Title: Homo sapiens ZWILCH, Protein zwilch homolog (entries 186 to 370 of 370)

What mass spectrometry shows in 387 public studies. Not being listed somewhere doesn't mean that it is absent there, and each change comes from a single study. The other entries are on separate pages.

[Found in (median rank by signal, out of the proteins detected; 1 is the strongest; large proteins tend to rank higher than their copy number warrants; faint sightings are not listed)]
KG-1 cells  rank 4000 of 6000 (1 study)
OV81.2 cells  rank 4400 of 7200 (1 study)
HepG2 cells  rank 4700 of 8200 (6 studies, 3600 to 5700)
urothelial cells (Homo sapiens with BK polyomavirus)  rank 4500 of 7500 (1 study)
SW1463 cells  rank 4800 of 8600 (1 study)
SEM cells  rank 4700 of 8100 (1 study)
LS180 cells  rank 5400 of 11000 (1 study)
QBI-293 cells  rank 4400 of 7000 (1 study)
PSN1 cells  rank 4900 of 8900 (1 study)
BT-549 cells  rank 4500 of 7500 (1 study)
HEL92.1.7 cells  rank 4000 of 5800 (1 study)
embryoid bodies  rank 4500 of 7200 (1 study)
Huh7 cells  rank 4800 of 8200 (5 studies, 3500 to 5700)
KM12C cells  rank 4400 of 6800 (1 study)
iPSC-derived cardiomyocytes  rank 4900 of 8600 (2 studies, 3400 to 6500)
germinal vesicle oocytes  rank 4100 of 6000 (1 study)
KBM-7 cells  rank 4600 of 7500 (1 study)
SK-MEL-147 cells  rank 4800 of 8000 (1 study)
OCI-AML3 cells  rank 4200 of 6000 (1 study)
KYSE-270 cells  rank 4900 of 8300 (1 study)
SK-MEL-28 cells  rank 5600 of 11000 (1 study)
HFFF2 cells (Homo sapiens with Human betaherpesvirus 5)  rank 4500 of 6800 (1 study)
cholangiocytes  rank 4700 of 7500 (1 study)
OPM-2 cells  rank 4900 of 8100 (1 study)
neural progenitor cells  rank 4700 of 7500 (2 studies, 4700 to 4800)
SK-MEL-2 cells  rank 4400 of 6600 (1 study)
NCI-H2030 cells  rank 4900 of 7900 (1 study)
placenta barrier model  rank 4600 of 7000 (1 study)
kidney endothelial cells  rank 5100 of 8500 (1 study)
ARPE-19 cells  rank 5000 of 8300 (1 study)
HUVEC  rank 5100 of 8500 (3 studies, 3800 to 6000)
pancreatic tumor  rank 4900 of 7600 (1 study)
LPS141 cells  rank 4600 of 6600 (1 study)
iPSC-derived microglia  rank 4500 of 6500 (1 study)
mobilized peripheral blood CD34+ cells  rank 5100 of 8300 (1 study)
MD55A3 cells  rank 4900 of 7700 (1 study)
A431 cells  rank 5000 of 8000 (2 studies, 4800 to 5300)
SW1990 cells  rank 4700 of 7000 (1 study)
A-498 cells  rank 4900 of 7400 (1 study)
HFFF2 cells  rank 4600 of 6700 (1 study)
MFM223 and MDA-MB-231 cells  rank 4700 of 6900 (1 study)
LP-1 cells  rank 5100 of 8100 (1 study)
Huh7 cells (Homo sapiens with MERS coronavirus)  rank 4700 of 6900 (1 study)
iPSC-derived neuronal cells  rank 5000 of 7600 (1 study)
gastric cancer cell lines  rank 5000 of 7500 (1 study)
HFFF-TERT fibroblasts (Homo sapiens with Human betaherpesvirus 5)  rank 4800 of 7000 (2 studies, 4200 to 5400)
EA.hy926 cells  rank 5100 of 7900 (2 studies, 4600 to 5600)
HMy2.C1R cells  rank 5100 of 7700 (1 study)
IMR-90 cells  rank 5100 of 7500 (1 study)
lung endothelial cells  rank 5400 of 8500 (1 study)
Merkel cell carcinoma xenograft tumor (Homo sapiens with Mus musculus)  rank 6100 of 11000 (1 study)
MCF10A cells  rank 5500 of 8400 (2 studies, 4900 to 6100)
liver endothelial cells  rank 5600 of 8400 (1 study)
D283 Med cells  rank 6100 of 9600 (1 study)
NCI-H929 cells  rank 5800 of 8500 (1 study)
kidney tubular epithelial cells  rank 6000 of 9200 (1 study)
SNU-C5 cells (Homo sapiens with Escherichia coli)  rank 6300 of 9100 (1 study)

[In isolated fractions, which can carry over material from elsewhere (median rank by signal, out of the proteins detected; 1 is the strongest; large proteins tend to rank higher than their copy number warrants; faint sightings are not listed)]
SHEP21N cells, membranes  rank 820 of 3200 (1 study)
fibroblasts, cytosol (Homo sapiens with Murine respirovirus)  rank 1300 of 5900 (1 study)
fibroblasts, cytosol  rank 1500 of 6100 (1 study)

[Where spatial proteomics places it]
cytosol (UniProt gives chromosome and centromere)  HEK293 cells, SGBS preadipocytes

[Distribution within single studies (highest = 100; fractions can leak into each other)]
SK-MEL-1 cells 100, SH-4 cells 62, G-361 cells 59, RPMI-7951 cells 58, down to SK-MEL-3 cells 40
COR-L24 cells 100, KYSE-270 cells 17, TT cells 6, SU.86.86 cells 5
SK-N-AS cells 100, HEK293T cells 76, Jurkat cells 57, CAL-33 cells 45
U2OS cells 100, RPE1 cells 99, HEK293T cells 90, HCT116 cells 54
AsPC-1 cells 100, Panc 10.05 cells 95, PANC-1 cells 81, HPAC cells 60, down to SW1990 cells 24
fractions of neural stem cells: cytosol 100, whole 86, nucleus 38

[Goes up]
PeS-9 (4 µM, 48 h) vs DMSO vehicle [human 22Rv1 prostate cancer cells]: 1.7-fold (n=3)
22Rv1 prostate cancer cells vs benign RWPE-1 cells, both in MEM [human 22Rv1 prostate cancer cells vs human RWPE-1 benign prostate epithelial cells]: 2.2-fold (n=3)
EBV infection (2 days) vs uninfected [primary B cells isolated from human peripheral blood and cultured]: 1.8-fold (n=3)
EBV infection (4 days) vs uninfected [primary B cells isolated from human peripheral blood and cultured]: 9-fold (n=3)
EBV infection (7 days) vs uninfected [primary B cells isolated from human peripheral blood and cultured]: 8.4-fold (n=3)
EBV infection (14 days) vs uninfected [primary B cells isolated from human peripheral blood and cultured]: 6.5-fold (n=3)
EBV infection (28 days) vs uninfected [primary B cells isolated from human peripheral blood and cultured]: 5.6-fold (n=3)
SARS-CoV-2 infection (24 h) vs mock [human Calu-3 cells]: 1.4-fold (n=3)
BRG1 knockout after 8 months vs early time point [human HCT116 colorectal cancer cells]: 1.3-fold (n=2)
AAV5 triple transfection (72 h) vs mock transfection [human FreeStyle 293-F (HEK293) suspension cells]: 1.7-fold (n=3)
iPSC 201B7 vs parental dermal fibroblasts [human induced pluripotent stem cells 201B7 vs human dermal fibroblasts HDF1388 in culture]: 1.6-fold (n=3)
passage 0 vs day 17 of differentiation [human induced pluripotent stem cells differentiated into keratinocytes in culture]: 1.7-fold (n=5)
squamous cell carcinoma vs adenocarcinoma [early-stage non-small cell lung cancer tumours]: 1.4-fold (n=32)
large cell carcinoma vs adenocarcinoma [early-stage non-small cell lung cancer tumours]: 1.6-fold (n=22)
large cell neuroendocrine carcinoma vs adenocarcinoma [early-stage non-small cell lung cancer tumours]: 1.8-fold (n=10)
wheldone (1 µM, 24 h) vs DMSO [human OVCAR3 ovarian cancer cells]: 1.6-fold (n=3)
signet ring carcinoma cells vs non-cancerous epithelial cells [laser-microdissected cells from formalin-fixed prostate tissue of a patient with signet ring cell carcinoma]: quantified only in signet ring cells (n=3)
12 h after enzymatic dissociation vs undissociated monolayer [human induced pluripotent stem cell-derived retinal pigment epithelium monolayers]: 1.3-fold (n=3)
48 h after enzymatic dissociation vs undissociated monolayer [human induced pluripotent stem cell-derived retinal pigment epithelium monolayers]: 1.7-fold (n=3)
palbociclib alone (enlarged) vs palbociclib plus Torin1 for 6 days [human RPE1 cells arrested in G1 with palbociclib]: 1.4-fold (n=3)
enlarged cells vs contact-inhibited cells, both in palbociclib for 6 days [human RPE1 cells arrested in G1 with palbociclib]: 1.5-fold (n=3)

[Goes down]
6 Gy irradiation (48 h) vs untreated, in PBRM1 knockout cells [human 1BR3-hTERT immortalized fibroblasts]: 1.9-fold (n=2)
bleomycin (60 ug/mL, 72 h) vs DMSO control [human A549 lung adenocarcinoma cells]: 2-fold (n=5)
cisplatin vs dimethylformamide vehicle [human A549 lung carcinoma cells]: 1.5-fold (n=5)
osteogenic induction for 14 days vs growth medium (day 0), mock control cells [human ASC/TERT1 adipose-derived mesenchymal stem cells carrying an empty vector]: 2.1-fold (n=3)
osteogenic induction for 14 days vs growth medium (day 0), control shRNA cells [human ASC/TERT1 adipose-derived mesenchymal stem cells carrying a control shRNA vector]: 3.5-fold (n=3)
20 µM E2 vs untreated [human BT474 breast cancer cells]: 1.6-fold (n=4)
tazemetostat vs DMSO, wild-type HIV-1 infection [human CD4+ T cells infected in vitro with wild-type HIV-1]: 3.5-fold (n=6)
cortical organoids (IDMA medium) vs undifferentiated iPSCs [10-week cortical organoids differentiated from human induced pluripotent stem cells vs human induced pluripotent stem cells (UCLiOO017-A-1 line)]: quantified only in iPSC (n=3)
17-AAG vs DMSO, in wild-type cells [human cultured cell line]: 2.6-fold (n=3)
17-AAG vs DMSO, in CHIP knockout cells [human cultured cell line]: 2-fold (n=3)
14 days of differentiation (PBS) vs undifferentiated [human neural stem cells differentiated in culture for 14 days vs human neural stem cells in culture]: 1.7-fold (n=3)
doxycycline-induced EWSR1-FLI1 knockdown vs untreated [human EW-1 Ewing sarcoma cells with doxycycline-inducible EWSR1-FLI1 shRNA]: 2.3-fold (n=3)
gefitinib-resistant HCC827/GR vs parental HCC827 [human HCC827 lung adenocarcinoma cells]: 1.9-fold (n=3)
hypoxia (1% O2, 1 week) vs normoxia (21% O2) [human HEK293 wild-type cells]: 2.3-fold (n=3)
chronic heat stress 39 °C for 1 day vs 37 °C, wild type [human HEK293T cells]: 1.7-fold (n=3)
chronic heat stress 39 °C for 4 days vs 37 °C, wild type [human HEK293T cells]: 1.7-fold (n=3)
venetoclax-azacitidine resistant subline vs parental [human HL-60 acute myeloid leukemia cells]: 1.7-fold (n=4)
miR-940 overexpression vs control pre-miR transfection [human HT-1080 fibrosarcoma cells]: 2.5-fold (n=4)
replicative senescent vs proliferative [NP-40-insoluble fraction of human IMR90 lung fibroblasts]: 1.6-fold (n=4)
replicative senescent vs proliferative, both ATP-supplemented [NP-40-insoluble fraction of human IMR90 lung fibroblasts]: 1.6-fold (n=4)
replicative senescent vs proliferative [NP-40-soluble fraction of human IMR90 lung fibroblasts]: 2-fold (n=4)
replicative senescent vs proliferative, both ATP-supplemented [NP-40-soluble fraction of human IMR90 lung fibroblasts]: 1.8-fold (n=4)
Inflachromene (5 days) vs untreated [proliferative early-passage human IMR90 lung fibroblasts]: 3.9-fold (n=3)
DMAG-17 (3 days) vs untreated [proliferative early-passage human IMR90 lung fibroblasts]: 1.7-fold (n=3)
serum starvation (0.01% FBS, 1 day) vs complete medium [proliferative early-passage human IMR90 lung fibroblasts]: 2.9-fold (n=3)
induced hepatocytes vs iPSCs, both control [induced hepatocytes differentiated from human iPSCs in culture vs human induced pluripotent stem cells]: quantified only in iPSC control (n=5)
Ngn2-induced neurons (18 days) vs hiPSCs [human hiPSC-derived Ngn2-induced neurons vs human hiPSCs]: 13-fold (n=2)
day 4 vs day 0 of neuronal differentiation [H9 human embryonic stem cells differentiating into induced neurons by NGN2 induction]: 1.5-fold (n=2)
day 6 vs day 0 of neuronal differentiation [H9 human embryonic stem cells differentiating into induced neurons by NGN2 induction]: 1.3-fold (n=2)
day 8 vs day 0 of neuronal differentiation [H9 human embryonic stem cells differentiating into induced neurons by NGN2 induction]: 1.6-fold (n=2)
day 10 vs day 0 of neuronal differentiation [H9 human embryonic stem cells differentiating into induced neurons by NGN2 induction]: 1.6-fold (n=2)
day 12 vs day 0 of neuronal differentiation [H9 human embryonic stem cells differentiating into induced neurons by NGN2 induction]: 1.7-fold (n=2)
9 days of differentiation vs undifferentiated iPSCs [human iPSC-derived NGN2-induced glial-free excitatory neurons (igNeurons) differentiated from iPSCs]: 13-fold (n=3)
day 40 neurons vs undifferentiated iPSCs [human iPSC-derived NGN2-induced glial-free excitatory neurons (igNeurons) differentiated from iPSCs]: quantified only in iPSC day 0 (n=3)
day 7 of neuronal induction vs undifferentiated iPSCs [human iPSC-derived cells carrying doxycycline-inducible NGN2, cultured feeder-free]: 5.7-fold (n=3)
day 14 of neuronal induction vs undifferentiated iPSCs [human iPSC-derived cells carrying doxycycline-inducible NGN2, cultured feeder-free]: 3.8-fold (n=3)
day 60 vs day 5 of maturation, cTnC D65A mutant [human iPSC-derived cardiomyocytes]: 18-fold (n=3)
iPSC-derived endothelial cells (day 21) vs undifferentiated iPSCs [human iPSC-derived endothelial cells vs human induced pluripotent stem cells]: 5.3-fold (n=3)
day 17 of differentiation vs day 0 [human induced pluripotent stem cells differentiated into keratinocytes in culture]: 3.2-fold (n=5)
day 7 of neuronal differentiation vs undifferentiated iPSCs [human KOLF2.1J iPSCs differentiated into neurons in culture]: 5.3-fold (n=5)
day 10 of neuronal differentiation vs undifferentiated iPSCs [human KOLF2.1J iPSCs differentiated into neurons in culture]: 7.2-fold (n=5)
day 14 of neuronal differentiation vs undifferentiated iPSCs [human KOLF2.1J iPSCs differentiated into neurons in culture]: 6.4-fold (n=5)
day 21 of neuronal differentiation vs undifferentiated iPSCs [human KOLF2.1J iPSCs differentiated into neurons in culture]: 5.8-fold (n=5)
day 28 of neuronal differentiation vs undifferentiated iPSCs [human KOLF2.1J iPSCs differentiated into neurons in culture]: 12-fold (n=5)
day 4 of differentiation vs day 0 iPSCs [human Ff-I01 iPSCs differentiated into hepatocyte-like cells in 2D culture]: 1.8-fold (n=2)
day 7 of differentiation vs day 0 iPSCs [human Ff-I01 iPSCs differentiated into hepatocyte-like cells in 2D culture]: 3.8-fold (n=3)
day 9 of differentiation vs day 0 iPSCs [human Ff-I01 iPSCs differentiated into hepatocyte-like cells in 2D culture]: 4.1-fold (n=3)
day 11 of differentiation vs day 0 iPSCs [human Ff-I01 iPSCs differentiated into hepatocyte-like cells in 2D culture]: 4.9-fold (n=3); this study has 3 more such comparisons
activation for 6 h vs unstimulated [human Jurkat T cells]: 1.8-fold (n=3)
PMA vs untreated, in SNORD127-inactivated cells [human K562 cells with SNORD127 gene inactivated]: 2.4-fold (n=3)
PMA vs untreated, in SNORD98-inactivated cells [human K562 cells with SNORD98 gene inactivated]: 2.5-fold (n=4)
PMA vs untreated, in SNORD91A-inactivated cells [human K562 cells with SNORD91A gene inactivated]: 2.4-fold (n=4)
differentiation day 3 (72 h) vs proliferating myoblasts (day -1) [immortalized human KM155C25 skeletal muscle satellite cells]: 1.3-fold (n=3)
differentiation day 4 (96 h) vs proliferating myoblasts (day -1) [immortalized human KM155C25 skeletal muscle satellite cells]: 1.4-fold (n=3)
10 nM R1881 vs ethanol vehicle [human LNCaP cells grown in charcoal-stripped serum medium]: 5-fold (n=3)
day 15 of differentiation vs day 0, wild type [human LUHMES cells differentiated towards neurons in culture]: 4.8-fold (n=3)
tamoxifen-resistant (TAMR) vs parental, both serum-starved and unstimulated [human MCF7 breast cancer cells]: 1.7-fold (n=3)
palbociclib (7 days) vs DMSO, in serum-containing medium [human MDA-MB-231 breast cancer cells]: 1.8-fold (n=2)
palbociclib (7 days) vs DMSO, serum-free medium for the last 24 h [human MDA-MB-231 breast cancer cells]: 1.8-fold (n=3)
palbociclib (7 days) vs DMSO [serum-free culture medium of human MDA-MB-231 breast cancer cells]: 1.5-fold (n=3)
PMA (96 h) vs untreated [human MO3.13 oligodendroglial cell line]: 2.3-fold (n=3)
PMA vs untreated [human MO3.13 oligodendroglial cell line]: 1.7-fold (n=3)
ALKAL2 with lorlatinib vs ALKAL2 alone, 24 h [human NB1 neuroblastoma cells]: 1.5-fold (n=2)
HPV8 E7 expression vs empty vector [human N/TERT keratinocytes grown on fibronectin-coated dishes for 96 h]: quantified only in Empty vector (n=6)
doxycycline-induced CDS2 knockout vs DMSO vehicle [human OMM2.5 uveal melanoma cells expressing Cas9 with a doxycycline-inducible CDS2 sgRNA]: 1.4-fold (n=3)
MEK inhibitor (72 h) vs DMSO [human high-grade serous ovarian cancer cells]: 1.9-fold (n=3)
5 uM brequinar (24 h) vs DMSO [human PaTu-8902 pancreatic cancer cells]: 1.4-fold (n=3)
500 nM brequinar (7 days) vs DMSO [human PaTu-8902 pancreatic cancer cells]: 1.4-fold (n=3)
5 uM brequinar (7 days) vs DMSO [human PaTu-8902 pancreatic cancer cells]: 1.3-fold (n=3)
JNJ-64619178 plus indisulam (96 h) vs DMSO [human PSN1 pancreatic cancer cells]: 1.6-fold (n=8)
day 3 vs day 0 of neuronal induction, 2D culture [human ReNcell neural stem cells differentiated into neurons]: 3.6-fold (n=2)
day 8 vs day 0 of neuronal induction, 2D culture [human ReNcell neural stem cells differentiated into neurons]: 4-fold (n=2)
day 18 vs day 0 of neuronal induction, 2D culture [human ReNcell neural stem cells differentiated into neurons]: 2.8-fold (n=2)
palbociclib 6 days vs 2 days [human RPE1 cells arrested in G1 with palbociclib]: 1.5-fold (n=3)
retinoic acid (7 days) vs vehicle [human SH-SY5Y neuroblastoma cells]: quantified only in vehicle 7 d (n=3)
differentiated vs undifferentiated, wild type [human SH-SY5Y neuroblastoma cells]: 1.5-fold (n=3)
FT671 vs DMSO, undifferentiated [human SH-SY5Y neuroblastoma cells]: 1.9-fold (n=3)
retinoic acid in 10% FBS for 6 days vs undifferentiated [human SH-SY5Y neuroblastoma cells]: 1.6-fold (n=3)
retinoic acid then retinoic acid plus TPA in 10% FBS for 6 days vs undifferentiated [human SH-SY5Y neuroblastoma cells]: 2.1-fold (n=3)
differentiation for 10 days vs undifferentiated, wild type [human SH-SY5Y neuroblastoma cells]: 5.6-fold (n=3)
hypoxia vs normoxia, both at pH 6.4 [human SW1222 colorectal cancer cells]: 1.5-fold (n=3)
temozolomide for 6 days vs untreated [human U251 glioblastoma cells under continuous temozolomide treatment]: 2.1-fold (n=5)
CPSF6 knockdown vs non-silencing control, both at 37 °C [human U-2 OS osteosarcoma cells]: 1.8-fold (n=4)
CPSF6 knockdown vs non-silencing control, both at 39 °C [human U-2 OS osteosarcoma cells]: 1.8-fold (n=4)
TBXT-inhibiting DARPin D4 vs control DARPin E3_5, both with non-targeting sgRNA [human UM-Chor1 chordoma cells expressing Cas9]: 1.5-fold (n=3)

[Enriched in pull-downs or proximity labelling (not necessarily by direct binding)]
PIH1D1 BioID vs EGFP BioID, with FBS [streptavidin pull-downs of BioID-labelled proteins from human Flp-In T-REx 293 cells]: quantified only in PIH1D1 FBS (n=3)
RPAP3 BioID vs EGFP BioID, with FBS [streptavidin pull-downs of BioID-labelled proteins from human Flp-In T-REx 293 cells]: quantified only in RPAP3 FBS (n=3)
UXT BioID vs EGFP BioID, with FBS [streptavidin pull-downs of BioID-labelled proteins from human Flp-In T-REx 293 cells]: quantified only in UXT FBS (n=3)
Flag-UBL3 pull-down vs Flag empty vector [anti-FLAG pull-downs from human MDA-MB-231 cells]: quantified only in Flag-UBL3 (n=3)
Flag-UBL3 pull-down vs Flag-UBL3 C113/114A mutant pull-down [anti-FLAG pull-downs from human MDA-MB-231 cells]: quantified only in Flag-UBL3 (n=3)
SLAP-Flag pull-down vs control pull-down [anti-Flag pull-downs from human SW620 colorectal cancer cells]: 5-fold (n=3)

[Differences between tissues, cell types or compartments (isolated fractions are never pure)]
foreskin fibroblasts vs H9 embryonic stem cells [Homo sapiens]: 1.4-fold lower (n=3)
HepG2 cells vs PH5CH hepatocytes [Homo sapiens]: 2.6-fold lower (n=3)
HUVECs vs iPSCs [Homo sapiens]: 4.8-fold lower (n=3)
nucleus vs whole cell input [human neural stem cells]: 1.9-fold lower (n=4)
nucleus vs cytosol [human neural stem cells]: 2.3-fold lower (n=4)

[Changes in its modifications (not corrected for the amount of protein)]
K19 acetylation (Q9H900): HDAC3 knockout with catalytically inactive HDAC3 vs wild type [human HAP1 cells]: 1.5-fold lower (n=3)